## Drosophila melanogaster Dmel\CG18327 Uncharacterized protein, isoform A

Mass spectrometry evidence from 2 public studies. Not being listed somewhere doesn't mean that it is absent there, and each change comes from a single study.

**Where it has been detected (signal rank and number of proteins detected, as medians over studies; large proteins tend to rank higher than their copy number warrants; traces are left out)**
- larva — #3300 of 5000 (1 study)

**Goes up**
- POLγ exonuclease-deficient mtDNA mutator vs tamas wild-type control, in fat body of third instar Drosophila melanogaster larvae: 4.3-fold (n=4)
- POLγ exonuclease-deficient mtDNA mutator vs tamas wild-type control, in whole third instar Drosophila melanogaster larvae: 2.2-fold (n=4)